**Mus musculus Mgat2, Alpha-1,6-mannosyl-glycoprotein 2-beta-N-acetylglucosaminyltransferase**

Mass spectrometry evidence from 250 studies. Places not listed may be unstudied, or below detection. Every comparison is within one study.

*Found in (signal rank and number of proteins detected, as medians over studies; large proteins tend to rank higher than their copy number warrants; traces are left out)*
cerebrospinal fluid	#520 of 1800 (5 studies, 390 to 540)
calvaria	#860 of 4600 (1 study)
small intestine epithelium	#1100 of 4900 (1 study)
pancreas	#1600 of 7400 (2 studies, 1400 to 1700)
Hepa 1-6 cells	#1500 of 6100 (2 studies, 1200 to 1900)
MEF cells	#1500 of 5100 (1 study)
leukemia stem cells	#1800 of 6100 (2 studies, 1400 to 2100)
pelvis	#1800 of 6100 (1 study)
forearm bone	#1900 of 6400 (1 study)
femur	#1900 of 6200 (1 study)
colon epithelium (Mus musculus with Citrobacter rodentium)	#2000 of 6300 (1 study)
fibroblasts	#2300 of 7900 (1 study)
submandibular gland	#1600 of 3900 (1 study)
pancreatic islets	#2300 of 7200 (4 studies, 1600 to 3000)
gastric epithelial cells	#1800 of 4400 (1 study)
J774A.1 cells	#2100 of 5900 (1 study)
CD8+ T cells	#2300 of 7100 (5 studies, 1800 to 4500)
colon epithelial cells	#2300 of 6800 (3 studies, 2300 to 2600)
pancreatic epithelial cells	#2100 of 5400 (1 study)
sublingual gland	#1800 of 3900 (1 study)
MIN6 cells	#2200 of 5600 (2 studies, 1900 to 2600)
MutuDC cells	#2400 of 6400 (1 study)
lung fibroblasts	#2500 of 7100 (1 study)
hepatocytes	#2600 of 7100 (2 studies, 1500 to 3700)
lymph node fibroblastic reticular cells	#1600 of 2800 (1 study)
blood myeloid cells	#2500 of 6000 (1 study)
pericytes	#2200 of 5000 (1 study)
bEnd.3 cells	#2300 of 5300 (2 studies, 2200 to 2500)
reprogrammed hepatocytes	#2000 of 3800 (1 study)
blood plasma	#1600 of 2400 (1 study)
liver-recruited macrophages	#2300 of 4600 (1 study)
embryonic fibroblasts	#2800 of 6700 (15 studies, middle half 2400 to 3200)
C2C12 cells	#2600 of 6100 (2 studies, 2400 to 2900)
jejunum	#3000 of 7600 (2 studies, 1800 to 4200)
colon	#3200 of 8800 (3 studies, 2400 to 3600)
sperm	#2400 of 4700 (2 studies, 1100 to 3600)
spinal cord macrophages	#3200 of 8400 (1 study)
RAW264.7 cells	#2500 of 5300 (3 studies, 2300 to 3200)
bone marrow inflammatory monocytes	#2900 of 6700 (1 study)
preosteoclasts	#2600 of 5600 (1 study)
tenocytes	#2800 of 6200 (1 study)
cytotoxic T cells	#2900 of 6600 (5 studies, 2800 to 3400)
cortical cultures (Mus musculus with Human alphaherpesvirus 1)	#2300 of 4100 (1 study)
T-cell blasts	#2300 of 4100 (1 study)
glomerulus	#2400 of 4200 (1 study)
NIH-3T3 cells	#3000 of 6800 (2 studies, 2300 to 3700)
macrophages	#2700 of 5500 (2 studies, 1900 to 3500)
ileum	#2900 of 6100 (1 study)
fetal liver HSPCs	#2300 of 3800 (1 study)
gonadal white adipocytes	#3200 of 7600 (1 study)
mIMCD3 cells	#2800 of 5400 (1 study)
Hoxb8 progenitor cells	#2600 of 4800 (1 study)
NSC-34 cells	#3000 of 6300 (1 study)
calvarial osteoblasts	#2600 of 4800 (1 study)
B16 cells	#2800 of 5600 (1 study)
immortalized bone marrow-derived macrophages	#2900 of 5700 (2 studies, 2400 to 3500)
pancreatic cancer organoids	#2800 of 5100 (1 study)
peritoneal mast cells	#2700 of 4700 (1 study)
kidney	#3100 of 6200 (12 studies, middle half 2500 to 3800)
bone marrow-derived macrophages	#3100 of 6300 (6 studies, 1800 to 3500)
intestinal epithelial cells	#3400 of 7300 (1 study)
proximal colon	#3100 of 5900 (1 study)
kidney tubules	#3100 of 6100 (2 studies, 3000 to 3200)
lineage-negative bone marrow cells	#2500 of 4000 (1 study)
podocytes	#3000 of 5500 (2 studies, 2100 to 3800)
hepatoma cells	#3700 of 8600 (1 study)
liver	#3100 of 5700 (42 studies, middle half 2600 to 3400)
C2C12 myotubes	#3000 of 5400 (2 studies, 2500 to 3400)
small cell lung cancer cells	#3100 of 5700 (1 study)
distal colon	#3200 of 6000 (1 study)
IMG microglial cells	#3600 of 7700 (2 studies, 3500 to 3700)
γδT17 cells	#3200 of 6100 (1 study)
pancreatic cancer cells	#3500 of 7100 (1 study)
KP-1 cells	#2500 of 3600 (1 study)
Th2 cells	#3500 of 7200 (2 studies, 2900 to 4200)
splenic red pulp macrophages	#3400 of 6400 (1 study)
cortical cultures	#2700 of 4200 (1 study)
hippocampus	#3500 of 7000 (2 studies, 2500 to 4600)
N9 microglia	#3400 of 6300 (1 study)
paw skin	#3600 of 6900 (2 studies, 3200 to 3900)
LLC cells	#3200 of 5500 (1 study)
bone marrow monocytes	#2800 of 4100 (1 study)
forebrain excitatory neurons	#2900 of 4700 (1 study)
kidney glomerulus	#4100 of 8800 (1 study)
brain endothelial cells	#3500 of 6400 (2 studies, 3400 to 3600)
small intestine	#3600 of 6900 (1 study)
ML-1 cells	#3700 of 7000 (1 study)
intestine	#2900 of 4500 (3 studies, 1500 to 4000)
testis	#3900 of 7800 (2 studies, 2900 to 4800)
B16-F10 cells	#3800 of 7400 (1 study)
BV-2 cells	#3500 of 6200 (3 studies, 2900 to 3700)
microglia	#3600 of 6700 (6 studies, 1800 to 5800)
cultured microglia	#3700 of 7000 (1 study)
embryonic stem cells	#3600 of 6600 (4 studies, 2900 to 4000)
skin fibroblasts	#3300 of 5400 (1 study)
AML cells	#3400 of 5600 (1 study)
ovary	#3800 of 6900 (2 studies, 2400 to 5100)
blood progenitor cells	#4100 of 8300 (1 study)
peritoneal macrophages	#3700 of 6800 (1 study)
Neuro-2a cells	#3900 of 7200 (2 studies, 3100 to 4600)
immortalized macrophages	#3200 of 4900 (1 study)
liver sinusoidal endothelial cells	#3700 of 6500 (1 study)
hematopoietic progenitor cells	#3700 of 6600 (1 study)
stomach	#4200 of 8000 (2 studies, 4000 to 4300)
Ba/F3 cells	#3400 of 5300 (2 studies, 3200 to 3700)
mast cells	#3800 of 6600 (1 study)
visceral adipose tissue	#4500 of 8700 (1 study)
somites	#4100 of 7500 (1 study)
lung	#4400 of 8400 (5 studies, 3900 to 5200)
cortical astrocytes	#3900 of 6500 (1 study)
T cells	#4000 of 6800 (2 studies, 3700 to 4200)
spinal cord stem cell cultures	#4200 of 7700 (1 study)
spermatocytes	#4000 of 7000 (1 study)
thymus	#4300 of 8000 (1 study)
round spermatids	#4100 of 7000 (1 study)
subcutaneous adipose tissue	#4600 of 8700 (1 study)
thoracic aorta	#4400 of 7900 (1 study)
anterior presomitic mesoderm	#4300 of 7500 (1 study)
CD4+ T cells	#4100 of 7100 (3 studies, 4100 to 4200)
cortical neurons	#4400 of 7700 (2 studies, 3100 to 5600)
spleen	#4600 of 8300 (5 studies, 4000 to 5100)
activated B cells	#4500 of 7800 (2 studies, 4100 to 4800)
muscle stem cells	#4200 of 6900 (1 study)
lymph node T cells	#4300 of 7000 (1 study)
posterior presomitic mesoderm	#4500 of 7400 (1 study)
cortex	#4400 of 6700 (1 study)
dorsal root ganglion	#4800 of 7900 (3 studies, 2700 to 4800)
brown adipose tissue	#4900 of 7900 (1 study)
epididymal white adipose tissue	#4500 of 6700 (2 studies, 4200 to 4900)
cardiac outflow tract	#4400 of 6200 (1 study)
B cells	#4900 of 7500 (1 study)
embryo head	#4900 of 7400 (1 study)
brain	#6100 of 11000 (1 study)
primary neurons	#5900 of 9200 (1 study)
striatum	#6100 of 8800 (1 study)

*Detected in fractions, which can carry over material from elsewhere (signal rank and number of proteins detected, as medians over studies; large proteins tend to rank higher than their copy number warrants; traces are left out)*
COPI vesicles	#120 of 560 (1 study)
reprogrammed hepatocytes, culture medium	#210 of 1700 (1 study)
placenta, extracellular vesicles	#210 of 1200 (1 study)
8661 pancreatic cancer cells, culture medium	#430 of 2600 (1 study)
M1 myeloid leukemia cells, cell surface	#270 of 990 (1 study)
gonadal white adipocytes, culture medium	#870 of 6900 (1 study)
small intestinal epithelial cells, membranes	#920 of 6400 (1 study)
bone marrow, membranes	#2200 of 8500 (1 study)

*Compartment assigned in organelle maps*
mitochondrion (UniProt gives Golgi)	cortical neurons, primary neurons
Golgi apparatus	kidney
endoplasmic reticulum and golgi apparatus	E14TG2a cells

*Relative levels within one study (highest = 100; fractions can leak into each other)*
kidney 100, liver 99, brain 36
paw skin 100, dorsal root ganglion 52, sciatic nerve 17, dorsal spinal cord 12
fractions of neural stem cells: nucleus 100, whole 70, cytosol 41
fractions of 4T1 cells: motile vesicles 100, 2800 g pellet 53, blebbisomes 18, large extracellular vesicles 16, down to small extracellular vesicles 8

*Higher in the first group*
conditioned medium of lethally irradiated mouse 3T3-J2 fibroblast feeder cells; low-quality vs standard-quality feeder layer, medium at 6 h: 3.4-fold (n=3)
conditioned medium of lethally irradiated mouse 3T3-J2 fibroblast feeder cells; low-quality vs standard-quality feeder layer, medium at 16 h: 4-fold (n=3)
primary B cells from mouse lymph nodes; activated vs naive: 1.8-fold (n=3)
CD19+ B cells sorted from lymph nodes of adult C57BL/6 mice; LPS and IL-4 (24 h) vs naive: 2.9-fold (n=3)
B cells purified from lymph nodes of adult C57BL/6 mice; anti-CD40 + IL-4 (40 h) vs naive: 2.3-fold (n=3)
B cells purified from lymph nodes of adult C57BL/6 mice; anti-IgM + anti-CD40 + IL-4 (40 h) vs naive: 1.5-fold (n=3)
cytoplasmic fraction of bone marrow cells from INR leukemic mice co-cultured with bone marrow endothelial cells; Compound 27 Elovl1 inhibitor (5 days) vs vehicle: 1.5-fold (n=3)
primary CD4+ T cells from mice transduced with an empty vector; CD3/CD28 activation for 48 h vs non-stimulated, empty vector: 1.7-fold (n=4)
EpCAM+ colonic epithelial cells sorted from distal colon of C57BL/6 mice; CRM12 C. rodentium-attached cells (6 dpi) vs uninfected: 1.3-fold (n=3)
mouse embryonic fibroblasts and early iPSC colonies during reprogramming with Yamanaka factors; CYLD-deficient vs wild-type, day 3 of reprogramming: 1.7-fold (n=3)
mouse embryonic fibroblasts and early iPSC colonies during reprogramming with Yamanaka factors; CYLD-deficient vs wild-type, day 4 of reprogramming: 1.5-fold (n=3)
conditioned Opti-MEM medium (secretome) of doxycycline-induced Cas9 mouse embryonic fibroblasts; Dmxl1 and Dmxl2 double knockout vs control sgRNA: 4.1-fold (n=5)
mouse embryonic stem cell-derived gastruloids; 120 h vs 0 h: 1.5-fold (n=3)
mini-gut organoids grown from mouse Lgr5+ intestinal stem cells in Matrigel; differentiated enterocyte-like state (Wnt inhibition with IWP-2) vs crypt-like state (Wnt stimulation with CHIR99021): 1.7-fold (n=3)
mini-gut organoids grown in Matrigel from mouse Lgr5+ intestinal stem cells; differentiated (Wnt inhibition, IWP-2) vs crypt-like (Wnt stimulation, CHIR99021): 1.7-fold (n=3)
mitochondria isolated from liver of adult C3H/HeJ mice; DEN-induced tumor vs saline-treated liver: 3.2-fold (n=8)
mitochondria isolated from liver of adult C3H/HeJ mice; DEN-induced tumor vs nontumor tissue of DEN-treated mice: 2.1-fold (n=9)
liver of adult male CD2F1 mice; C26 tumour-bearing cachexia vs PBS control, both vehicle-treated: 1.6-fold (n=4)
matrix vesicles isolated from extracellular matrix of MC3T3-E1 mouse osteoblast cultures; day 21 vs day 7 of osteogenic differentiation: 1.3-fold (n=3)
CD11b-positive microglia isolated from cerebrum of mice; APP NL-G-F knock-in vs wild type, 12 months old: 1.5-fold (n=3)
sorted male germ cells from mouse testis; zygotene vs leptotene spermatocytes: 1.9-fold (n=3)
testis of six-week-old male C57 mice; NHWD870 (4 mg/kg, 3 weeks) vs untreated: 1.6-fold (n=3)

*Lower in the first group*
secreted proteins in concentrated culture supernatant of mouse 9091 pancreatic cancer cells; trametinib plus nintedanib (3 days) vs untreated: 2.9-fold (n=3)
secreted proteins in concentrated culture supernatant of mouse 9091 pancreatic cancer cells; trametinib plus nintedanib (7 days) vs untreated: 2.9-fold (n=3)
mouse Ba/F3 cells expressing FLT3-ITD with the insertion in the juxtamembrane domain; quizartinib (24 h) vs untreated: 1.9-fold (n=4)
mouse embryonic fibroblasts and early iPSC colonies during reprogramming with Yamanaka factors; day 3 vs day 0 of reprogramming, wild-type: 2.3-fold (n=3)
liver of mice; liver-specific Lonp1 knockout vs wild type: 1.9-fold (n=3)
conditioned medium of cultured pancreatic cancer cells derived from KPCP mouse tumors; BB94 vs DMSO: 1.5-fold (n=3)
sorted male germ cells from mouse testis; round spermatids vs late diplotene spermatocytes: 1.6-fold (n=3)

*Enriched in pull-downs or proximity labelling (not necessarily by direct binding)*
lysosome immunoprecipitates from liver of adult mice; LysoTag (L+) lysosome IP vs control (L-) IP: 76-fold (n=3)

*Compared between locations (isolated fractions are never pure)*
extracellular vesicles from mouse 4T1 breast cancer cells; MoVes vs small EVs: 15-fold higher (n=3)
extracellular vesicles from mouse 4T1 breast cancer cells; MoVes vs large EVs: 5.5-fold higher (n=3)
Mus musculus; brain capillary fraction vs whole brain lysate: 2.6-fold higher (n=4)
Mus musculus; kidney vs brain: 2.7-fold higher (n=2)
Mus musculus; liver vs brain: 2.7-fold higher (n=2)
mouse neural stem cells; nucleus vs cytosol: 2.5-fold higher (n=4)
Mus musculus; pDC vs cDC2: 1.8-fold higher (n=4)
Mus musculus; podocytes vs endothelial cells: 2.2-fold higher (n=5)
Mus musculus T-cell blasts; exosomes vs parental cell lysate: 2.9-fold higher (n=3)
Mus musculus T-cell blasts; exosomes vs parental cell lysate: 3.3-fold higher (n=3)

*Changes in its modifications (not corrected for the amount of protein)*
S34 phosphorylation (Q921V5): mouse 3T3-L1 adipocytes differentiated in culture; chronic insulin vs untreated, both insulin-stimulated: 2.5-fold lower (n=4)
S34 phosphorylation (Q921V5): mouse 3T3-L1 adipocytes differentiated in culture; dexamethasone vs untreated, both insulin-stimulated: 3.7-fold lower (n=4)
S34 phosphorylation (Q921V5): mouse 3T3-L1 adipocytes differentiated in culture; dexamethasone vs untreated, both unstimulated: 8.9-fold lower (n=4)
T380 O-GalNAc glycosylation (Q921V5): submandibular gland of six-month-old male mice; Galnt3 knockout vs wild type: 2.3-fold lower (n=2)
T385 O-GalNAc glycosylation (Q921V5): submandibular gland of six-month-old female mice; Galnt3 knockout vs wild type: 8.7-fold lower (n=2)
T385 O-GalNAc glycosylation (Q921V5): submandibular gland of six-month-old male mice; Galnt3 knockout vs wild type: 13-fold lower (n=2)